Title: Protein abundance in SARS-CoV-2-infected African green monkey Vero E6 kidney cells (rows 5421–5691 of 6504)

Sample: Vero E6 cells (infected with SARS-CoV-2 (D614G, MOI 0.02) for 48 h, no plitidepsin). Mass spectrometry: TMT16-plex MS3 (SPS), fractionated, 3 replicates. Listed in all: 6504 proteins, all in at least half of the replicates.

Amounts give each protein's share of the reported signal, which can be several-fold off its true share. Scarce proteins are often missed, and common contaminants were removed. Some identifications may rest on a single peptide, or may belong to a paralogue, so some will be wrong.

symbol	protein_name	organism	share (ppm)
SEMA6A	Semaphorin-6A	Homo sapiens	8.1
TM7SF2	Delta(14)-sterol reductase TM7SF2	Homo sapiens	8.1
TGFBR1	TGF-beta receptor type-1	Homo sapiens	8.1
LPCAT4	Lysophospholipid acyltransferase LPCAT4	Homo sapiens	8.1
VEZT	Vezatin	Homo sapiens	8
SRR	Serine racemase	Homo sapiens	8
NPHP1	Nephrocystin-1	Homo sapiens	8
ATG4B	Cysteine protease ATG4B	Homo sapiens	8
EXTL3	Exostosin-like 3	Homo sapiens	8
SCARF2	Scavenger receptor class F member 2	Homo sapiens	8
EDRF1	Erythroid differentiation-related factor 1	Homo sapiens	8
MED19	Mediator of RNA polymerase II transcription subunit 19	Homo sapiens	8
MRPS34	Small ribosomal subunit protein mS34	Homo sapiens	8
DOCK11	Dedicator of cytokinesis protein 11	Homo sapiens	8
ALMS1	Centrosome-associated protein ALMS1	Homo sapiens	8
TAFAZZIN	Tafazzin	Erythrocebus patas	8
NPRL2	GATOR1 complex protein NPRL2	Homo sapiens	7.9
EPC2	Enhancer of polycomb homolog 2	Homo sapiens	7.9
CNOT8	CCR4-NOT transcription complex subunit 8	Homo sapiens	7.9
NSUN4	5-cytosine rRNA methyltransferase NSUN4	Homo sapiens	7.9
FKRP	Ribitol 5-phosphate transferase FKRP	Homo sapiens	7.9
ACOX3	Peroxisomal acyl-coenzyme A oxidase 3	Homo sapiens	7.9
HMGN5	High mobility group nucleosome-binding domain-containing protein 5	Homo sapiens	7.9
EIF5A2	Eukaryotic translation initiation factor 5A-2	Homo sapiens	7.9
BLM	RecQ-like DNA helicase BLM	Homo sapiens	7.9
DAB1	Disabled homolog 1	Homo sapiens	7.9
ESPL1	Separin	Homo sapiens	7.9
MICALL2	MICAL-like protein 2	Homo sapiens	7.9
MZT2B	Mitotic-spindle organizing protein 2B	Homo sapiens	7.9
SLC2A14/SLC2A3	Solute carrier family 2, facilitated glucose transporter member 14	Homo sapiens	7.8
PDXP	Chronophin	Homo sapiens	7.8
FCHSD2	F-BAR and double SH3 domains protein 2	Homo sapiens	7.8
FBLIM1	Filamin-binding LIM protein 1	Homo sapiens	7.8
NR2F2	COUP transcription factor 2	Homo sapiens	7.8
FAAH	Fatty-acid amide hydrolase 1	Homo sapiens	7.8
BBX	HMG box transcription factor BBX	Homo sapiens	7.8
ZFYVE27	Protrudin	Homo sapiens	7.8
ATG101	Autophagy-related protein 101	Homo sapiens	7.8
AGTPBP1	Cytosolic carboxypeptidase 1	Homo sapiens	7.8
DGAT1	Diacylglycerol O-acyltransferase 1	Chlorocebus sabaeus	7.7
USP28	Ubiquitin carboxyl-terminal hydrolase 28	Homo sapiens	7.7
DOT1L	Histone-lysine N-methyltransferase, H3 lysine-79 specific	Homo sapiens	7.7
PPP3CC	Serine/threonine-protein phosphatase 2B catalytic subunit gamma isoform	Homo sapiens	7.7
LPGAT1	Acyl-CoA:lysophosphatidylglycerol acyltransferase 1	Homo sapiens	7.7
PACRGL	PACRG-like protein	Homo sapiens	7.7
RGPD1/RGPD2	RANBP2-like and GRIP domain-containing protein 1	Homo sapiens	7.7
NEIL1	Endonuclease 8-like 1	Homo sapiens	7.7
KIAA0930	Uncharacterized protein KIAA0930	Homo sapiens	7.7
FAT2	Protocadherin Fat 2	Homo sapiens	7.7
FOLR1	Folate receptor alpha	Homo sapiens	7.7
PON2	Serum paraoxonase/arylesterase 2	Homo sapiens	7.7
RAB30	Ras-related protein Rab-30	Homo sapiens	7.7
SHCBP1	SHC SH2 domain-binding protein 1	Homo sapiens	7.6
RNASEH1	Ribonuclease H1	Homo sapiens	7.6
MOCS1	Molybdenum cofactor biosynthesis protein 1	Homo sapiens	7.6
RBM3	RNA-binding protein 3	Homo sapiens	7.6
MME	Neprilysin	Homo sapiens	7.6
SUSD5	Sushi domain-containing protein 5	Homo sapiens	7.6
COLEC12	Collectin-12	Homo sapiens	7.6
CCDC43	Coiled-coil domain-containing protein 43	Homo sapiens	7.6
ATAD2	ATPase family AAA domain-containing protein 2	Homo sapiens	7.6
CEP290	Centrosomal protein of 290 kDa	Homo sapiens	7.6
GCFC2	Intron Large complex component GCFC2	Homo sapiens	7.6
OSBPL2	Oxysterol-binding protein-related protein 2	Homo sapiens	7.6
GMEB2	Glucocorticoid modulatory element-binding protein 2	Homo sapiens	7.6
GDPGP1	GDP-D-glucose phosphorylase 1	Macaca fascicularis	7.6
TMEM131	Transmembrane protein 131	Homo sapiens	7.6
ATF7IP	Activating transcription factor 7-interacting protein 1	Homo sapiens	7.6
ARHGAP39	Rho GTPase-activating protein 39	Homo sapiens	7.6
TMEM184B	Transmembrane protein 184B	Homo sapiens	7.5
KLF16	Krueppel-like factor 16	Homo sapiens	7.5
TRAF3IP1	TRAF3-interacting protein 1	Homo sapiens	7.5
ASAP3	Arf-GAP with SH3 domain, ANK repeat and PH domain-containing protein 3	Homo sapiens	7.5
HAUS7	HAUS augmin-like complex subunit 7	Homo sapiens	7.5
PHF1	PHD finger protein 1	Homo sapiens	7.5
SLC7A6OS	Probable RNA polymerase II nuclear localization protein SLC7A6OS	Homo sapiens	7.5
LYPLA1	Acyl-protein thioesterase 1	Homo sapiens	7.5
LLGL2	LLGL scribble cell polarity complex component 2	Homo sapiens	7.5
SESTD1	SEC14 domain and spectrin repeat-containing protein 1	Homo sapiens	7.5
HAGH	Hydroxyacylglutathione hydrolase, mitochondrial	Macaca fascicularis	7.4
PATZ1	POZ-, AT hook-, and zinc finger-containing protein 1	Homo sapiens	7.4
ZBTB21	Zinc finger and BTB domain-containing protein 21	Homo sapiens	7.4
PRORP	Mitochondrial ribonuclease P catalytic subunit	Macaca fascicularis	7.4
CYB5R4	Cytochrome b5 reductase 4	Homo sapiens	7.4
BACC1	BPTF-associated chromatin complex component 1	Homo sapiens	7.4
UBR7	Putative E3 ubiquitin-protein ligase UBR7	Homo sapiens	7.4
ATP13A2	Polyamine-transporting ATPase 13A2	Homo sapiens	7.4
PHLPP1	PH domain leucine-rich repeat-containing protein phosphatase 1	Homo sapiens	7.4
ZNF146	Zinc finger protein OZF	Homo sapiens	7.4
SALL2	Sal-like protein 2	Homo sapiens	7.4
ALG11	GDP-Man:Man(3)GlcNAc(2)-PP-Dol alpha-1,2-mannosyltransferase	Homo sapiens	7.4
TFE3	Transcription factor E3	Homo sapiens	7.3
OSBPL7	Oxysterol-binding protein-related protein 7	Homo sapiens	7.3
TMEM181	Transmembrane protein 181	Homo sapiens	7.3
KICS2	KICSTOR subunit 2	Homo sapiens	7.3
FLYWCH2	FLYWCH family member 2	Homo sapiens	7.3
RTN4RL2	Reticulon-4 receptor-like 2	Homo sapiens	7.3
CPNE7	Copine-7	Homo sapiens	7.3
SEMA4D	Semaphorin-4D	Homo sapiens	7.3
ZBTB20	Zinc finger and BTB domain-containing protein 20	Homo sapiens	7.3
SLC41A3	Solute carrier family 41 member 3	Homo sapiens	7.3
APH1A	Gamma-secretase subunit APH-1A	Homo sapiens	7.3
DPP8	Dipeptidyl peptidase 8	Homo sapiens	7.2
PFKM	ATP-dependent 6-phosphofructokinase, muscle type	Homo sapiens	7.2
KCTD14	BTB/POZ domain-containing protein KCTD14	Homo sapiens	7.2
SUV39H2	Histone-lysine N-methyltransferase SUV39H2	Homo sapiens	7.2
ASMTL	Probable bifunctional dTTP/UTP pyrophosphatase/methyltransferase protein	Homo sapiens	7.2
PIK3C2B	Phosphatidylinositol 4-phosphate 3-kinase C2 domain-containing subunit beta	Homo sapiens	7.2
NPHP4	Nephrocystin-4	Homo sapiens	7.2
TIMM29	Mitochondrial import inner membrane translocase subunit Tim29	Homo sapiens	7.2
CERS5	Ceramide synthase 5	Homo sapiens	7.2
IRF3	Interferon regulatory factor 3	Homo sapiens	7.1
FAS	Tumor necrosis factor receptor superfamily member 6	Macaca nemestrina	7.1
LATS1	Serine/threonine-protein kinase LATS1	Homo sapiens	7.1
CCDC127	Coiled-coil domain-containing protein 127	Homo sapiens	7.1
NADSYN1	Glutamine-dependent NAD(+) synthetase	Macaca fascicularis	7.1
PDF	Peptide deformylase, mitochondrial	Homo sapiens	7.1
ARL6IP6	ADP-ribosylation factor-like protein 6-interacting protein 6	Homo sapiens	7.1
CCDC86	Coiled-coil domain-containing protein 86	Homo sapiens	7.1
NLN	Neurolysin, mitochondrial	Homo sapiens	7.1
MFSD14B	Hippocampus abundant transcript-like protein 1	Homo sapiens	7
ATXN7	Ataxin-7	Homo sapiens	7
STON2	Stonin-2	Homo sapiens	7
SUPT5H	Transcription elongation factor SPT5	Homo sapiens	7
UBE3B	Ubiquitin-protein ligase E3B	Homo sapiens	7
PODXL	Podocalyxin	Homo sapiens	7
CETN3	Centrin-3	Homo sapiens	7
POLR2K	DNA-directed RNA polymerases I, II, and III subunit RPABC4	Homo sapiens	7
NET1	Neuroepithelial cell-transforming gene 1 protein	Homo sapiens	7
BCAT1	Branched-chain-amino-acid aminotransferase, cytosolic	Homo sapiens	7
PHC3	Polyhomeotic-like protein 3	Homo sapiens	7
ALG1	Chitobiosyldiphosphodolichol beta-mannosyltransferase	Homo sapiens	7
VAMP4	Vesicle-associated membrane protein 4	Homo sapiens	7
NPHP3	Nephrocystin-3	Homo sapiens	7
RCHY1	RING finger and CHY zinc finger domain-containing protein 1	Homo sapiens	7
PICK1	PRKCA-binding protein	Homo sapiens	7
FMNL3	Formin-like protein 3	Homo sapiens	6.9
DNAJB5	DnaJ homolog subfamily B member 5	Homo sapiens	6.9
MTHFD1	C-1-tetrahydrofolate synthase, cytoplasmic	Pongo abelii	6.9
PEA15	Astrocytic phosphoprotein PEA-15	Homo sapiens	6.9
CELSR2	Cadherin EGF LAG seven-pass G-type receptor 2	Homo sapiens	6.9
TYRO3	Tyrosine-protein kinase receptor TYRO3	Homo sapiens	6.9
TCF4	Transcription factor 4	Homo sapiens	6.9
YIPF4	Protein YIPF4	Homo sapiens	6.9
WDR47	WD repeat-containing protein 47	Homo sapiens	6.9
LRRC49	Leucine-rich repeat-containing protein 49	Homo sapiens	6.9
ARID5B	AT-rich interactive domain-containing protein 5B	Homo sapiens	6.9
WWC3	Protein WWC3	Homo sapiens	6.8
ASH1L	Histone-lysine N-methyltransferase ASH1L	Homo sapiens	6.8
IMPACT	Protein IMPACT	Homo sapiens	6.8
SOX6	Transcription factor SOX-6	Homo sapiens	6.8
CEP250	Centrosome-associated protein CEP250	Homo sapiens	6.8
SUPT4H1	Transcription elongation factor SPT4	Homo sapiens	6.7
IQCE	IQ domain-containing protein E	Homo sapiens	6.7
WRN	Bifunctional 3'-5' exonuclease/ATP-dependent helicase WRN	Homo sapiens	6.7
NDUFS4	NADH dehydrogenase [ubiquinone] iron-sulfur protein 4, mitochondrial	Pongo abelii	6.7
FAM83D	Protein FAM83D	Homo sapiens	6.7
TMEM230	Transmembrane protein 230	Homo sapiens	6.7
GLMN	Glomulin	Homo sapiens	6.7
ACBD5	Acyl-CoA-binding domain-containing protein 5	Homo sapiens	6.7
CRTC2	CREB-regulated transcription coactivator 2	Homo sapiens	6.7
GHDC	GH3 domain-containing protein	Homo sapiens	6.7
SNAPC2	snRNA-activating protein complex subunit 2	Homo sapiens	6.7
GPN1	GPN-loop GTPase 1	Homo sapiens	6.7
EEF1AKMT1	EEF1A lysine methyltransferase 1	Homo sapiens	6.7
ALG13	UDP-N-acetylglucosamine transferase subunit ALG13	Homo sapiens	6.7
NCAM1	Neural cell adhesion molecule 1	Homo sapiens	6.7
MTFMT	Methionyl-tRNA formyltransferase, mitochondrial	Homo sapiens	6.7
SLC25A51	Mitochondrial nicotinamide adenine dinucleotide transporter SLC25A51	Homo sapiens	6.6
NME2P1	Putative nucleoside diphosphate kinase	Homo sapiens	6.6
CADM4	Cell adhesion molecule 4	Homo sapiens	6.6
LMAN1	Protein ERGIC-53	Homo sapiens	6.6
CDKL5	Cyclin-dependent kinase-like 5	Homo sapiens	6.6
CHRAC1	Chromatin accessibility complex protein 1	Homo sapiens	6.6
CTDSPL	CTD small phosphatase-like protein	Homo sapiens	6.6
ENPP1	Ectonucleotide pyrophosphatase/phosphodiesterase family member 1	Homo sapiens	6.6
GPRC5C	G-protein coupled receptor family C group 5 member C	Homo sapiens	6.6
PEX10	Peroxisome biogenesis factor 10	Macaca fascicularis	6.6
IFT80	Intraflagellar transport protein 80 homolog	Homo sapiens	6.6
CDC42EP1	Cdc42 effector protein 1	Homo sapiens	6.6
CACNB3	Voltage-dependent L-type calcium channel subunit beta-3	Homo sapiens	6.5
CWC25	Pre-mRNA-splicing factor CWC25 homolog	Homo sapiens	6.5
PFKL	ATP-dependent 6-phosphofructokinase, liver type	Pongo abelii	6.5
ZNF362	Zinc finger protein 362	Homo sapiens	6.5
BUD23	18S rRNA (guanine-N(7))-methyltransferase	Homo sapiens	6.5
C8orf82	UPF0598 protein C8orf82	Homo sapiens	6.5
TRMT1L	tRNA (guanine(27)-N(2))-dimethyltransferase	Homo sapiens	6.5
CCT6B	T-complex protein 1 subunit zeta-2	Homo sapiens	6.5
SUCLA2	Succinate--CoA ligase [ADP-forming] subunit beta, mitochondrial	Homo sapiens	6.5
TMCO4	Transmembrane and coiled-coil domain-containing protein 4	Homo sapiens	6.5
ZNF3	Zinc finger protein 3	Homo sapiens	6.4
SMAD3	Mothers against decapentaplegic homolog 3	Homo sapiens	6.4
JADE2	E3 ubiquitin-protein ligase Jade-2	Homo sapiens	6.4
KYAT1	Kynurenine--oxoglutarate transaminase 1	Homo sapiens	6.4
ARL2BP	ADP-ribosylation factor-like protein 2-binding protein	Macaca fascicularis	6.4
ZNF414	Zinc finger protein 414	Homo sapiens	6.4
CDK5RAP1	Mitochondrial tRNA methylthiotransferase CDK5RAP1	Homo sapiens	6.4
HSP90AB4P	Putative heat shock protein HSP 90-beta 4	Homo sapiens	6.4
SLAIN1	SLAIN motif-containing protein 1	Homo sapiens	6.4
BRIP1	Fanconi anemia group J protein	Homo sapiens	6.4
BTBD16	BTB/POZ domain-containing protein 16	Macaca fascicularis	6.4
PRKCG	Protein kinase C gamma type	Homo sapiens	6.3
C11orf54	Ester hydrolase C11orf54	Homo sapiens	6.3
ERF	ETS domain-containing transcription factor ERF	Homo sapiens	6.3
VRK2	Serine/threonine-protein kinase VRK2	Homo sapiens	6.3
ANKS3	Ankyrin repeat and SAM domain-containing protein 3	Homo sapiens	6.3
TCP11L1	T-complex protein 11-like protein 1	Homo sapiens	6.3
RGL1	Ral guanine nucleotide dissociation stimulator-like 1	Homo sapiens	6.3
PDK2	[Pyruvate dehydrogenase (acetyl-transferring)] kinase isozyme 2, mitochondrial	Homo sapiens	6.3
KMT2E	Inactive histone-lysine N-methyltransferase 2E	Homo sapiens	6.3
DACH1	Dachshund homolog 1	Homo sapiens	6.3
DENND4B	DENN domain-containing protein 4B	Homo sapiens	6.3
EIF4H	Eukaryotic translation initiation factor 4H	Pongo abelii	6.3
PTPRJ	Receptor-type tyrosine-protein phosphatase eta	Homo sapiens	6.3
Q6ZSR9	Uncharacterized protein FLJ45252	Homo sapiens	6.3
RNF25	E3 ubiquitin-protein ligase RNF25	Homo sapiens	6.3
ZNF503	Zinc finger protein 503	Homo sapiens	6.2
SESN2	Sestrin-2	Homo sapiens	6.2
ZFYVE9	Zinc finger FYVE domain-containing protein 9	Homo sapiens	6.2
TASOR2	Protein TASOR 2	Homo sapiens	6.2
PPP2R5B	Serine/threonine-protein phosphatase 2A 56 kDa regulatory subunit beta isoform	Homo sapiens	6.2
SLC26A11	Sodium-independent sulfate anion transporter	Homo sapiens	6.2
PRR36	Proline-rich protein 36	Homo sapiens	6.2
IDI1	Isopentenyl-diphosphate Delta-isomerase 1	Pongo abelii	6.2
SMARCD3	SWI/SNF-related matrix-associated actin-dependent regulator of chromatin subfamily D member 3	Homo sapiens	6.2
ZSCAN26	Zinc finger and SCAN domain-containing protein 26	Homo sapiens	6.2
BCOR	BCL-6 corepressor	Homo sapiens	6.2
SENP1	Sentrin-specific protease 1	Pongo abelii	6.2
ALDH3B1	Aldehyde dehydrogenase family 3 member B1	Homo sapiens	6.2
TRUB2	Pseudouridylate synthase TRUB2, mitochondrial	Homo sapiens	6.2
MLXIP	MLX-interacting protein	Homo sapiens	6.1
ZFHX3	Zinc finger homeobox protein 3	Homo sapiens	6.1
WDR24	GATOR2 complex protein WDR24	Homo sapiens	6.1
POLR1B	DNA-directed RNA polymerase I subunit RPA2	Homo sapiens	6.1
GALNT10	Polypeptide N-acetylgalactosaminyltransferase 10	Homo sapiens	6.1
WASF3	Actin-binding protein WASF3	Homo sapiens	6.1
API5	Apoptosis inhibitor 5	Pongo abelii	6.1
TBCEL	Tubulin-specific chaperone cofactor E-like protein	Homo sapiens	6.1
SLC36A4	Neutral amino acid uniporter 4	Homo sapiens	6.1
CDK18	Cyclin-dependent kinase 18	Pongo abelii	6.1
HPS1	BLOC-3 complex member HPS1	Homo sapiens	6.1
TMEM263	Transmembrane protein 263	Homo sapiens	6.1
BHLHE40	Class E basic helix-loop-helix protein 40	Pongo abelii	6.1
SMPD3	Sphingomyelin phosphodiesterase 3	Homo sapiens	6.1
PTPRS	Receptor-type tyrosine-protein phosphatase S	Homo sapiens	6.1
ABTB3	Ankyrin repeat- and BTB/POZ domain-containing protein 3	Homo sapiens	6
EPC1	Enhancer of polycomb homolog 1	Homo sapiens	6
ZBTB7A	Zinc finger and BTB domain-containing protein 7A	Homo sapiens	6
C5orf22	UPF0489 protein C5orf22 homolog	Homo sapiens	6
CCNDBP1	Cyclin-D1-binding protein 1	Homo sapiens	6
BCKDK	Branched-chain alpha-ketoacid dehydrogenase kinase	Homo sapiens	6
C19orf47	Uncharacterized protein C19orf47	Homo sapiens	6
YIPF6	Protein YIPF6	Homo sapiens	6
SLC25A32	Solute carrier family 25 member 32	Macaca fascicularis	6
EFTUD2	116 kDa U5 small nuclear ribonucleoprotein component	Homo sapiens	6
CAT	Catalase	Callithrix jacchus	6
WASF1	Actin-binding protein WASF1	Homo sapiens	6
RAB3A	Ras-related protein Rab-3A	Homo sapiens	5.9
WWTR1	WW domain-containing transcription regulator protein 1	Homo sapiens	5.9
ZNF444	Zinc finger protein 444	Homo sapiens	5.9
MMS22L	Protein MMS22-like	Homo sapiens	5.9
GPC1	Glypican-1	Homo sapiens	5.9
CEBPB	CCAAT/enhancer-binding protein beta	Homo sapiens	5.9
MGST2	Microsomal glutathione S-transferase 2	Homo sapiens	5.9
MSANTD2	Myb/SANT-like DNA-binding domain-containing protein 2	Homo sapiens	5.9
MED31	Mediator of RNA polymerase II transcription subunit 31	Homo sapiens	5.9
NARS1	Asparagine--tRNA ligase, cytoplasmic	Homo sapiens	5.9
FPGT	Fucose-1-phosphate guanylyltransferase	Homo sapiens	5.9
ATP6V1G1	V-type proton ATPase subunit G 1	Homo sapiens	5.9
PCBP4	Poly(rC)-binding protein 4	Homo sapiens	5.9
ASF1A	Histone chaperone ASF1A	Homo sapiens	5.9